**anon-WO0172774.24 (UBX domain-containing protein 4), Drosophila melanogaster**

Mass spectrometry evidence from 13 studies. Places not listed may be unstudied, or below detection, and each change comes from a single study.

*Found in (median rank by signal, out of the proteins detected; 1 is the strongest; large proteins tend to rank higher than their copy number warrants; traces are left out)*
testis  rank 720 of 5700 (1 study)
male accessory gland  rank 700 of 1500 (1 study)
prepupa  rank 1600 of 6900 (1 study)
S2R+ cells  rank 1500 of 4200 (1 study)
larva  rank 2000 of 5100 (2 studies, 1700 to 2200)
head  rank 2000 of 5300 (3 studies, 1900 to 2100)
midgut  rank 1500 of 2400 (1 study)

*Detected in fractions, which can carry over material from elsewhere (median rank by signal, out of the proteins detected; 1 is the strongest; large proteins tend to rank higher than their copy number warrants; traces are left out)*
S2 cells, lipid droplets  rank 95 of 4100 (1 study)

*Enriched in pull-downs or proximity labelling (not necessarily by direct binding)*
cytosolic V5-TurboID vs lacZ without TurboID — NeutrAvidin pull-downs of biotinylated proteins from fat body of Drosophila melanogaster larvae 6 h after wing imaginal disc ablation — quantified only in cytosolic V5-TurboID (n=3)
dSTING-MiniTurbo pull-down vs EGFP control — streptavidin pull-downs of biotinylated proteins from Drosophila S2 cells — 7.7-fold (n=6)

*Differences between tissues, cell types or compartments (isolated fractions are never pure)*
jump muscle vs flight muscle — Drosophila melanogaster — 2.3-fold higher (n=2)